# SCO3227 – Aminotransferase in Streptomyces coelicolor [Q8CJX3]

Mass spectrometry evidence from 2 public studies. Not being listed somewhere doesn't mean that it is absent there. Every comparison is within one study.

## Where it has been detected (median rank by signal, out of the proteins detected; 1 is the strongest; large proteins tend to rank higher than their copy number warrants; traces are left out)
• cultured cells: rank 770 of 2000 (1 study)

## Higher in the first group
• strain 2H1I vs wild type — Streptomyces coelicolor colonies grown on SFM agar — quantified only in 2H1I (n=3)
• strain 9H1A vs wild type — Streptomyces coelicolor colonies grown on SFM agar — quantified only in 9H1A (n=3)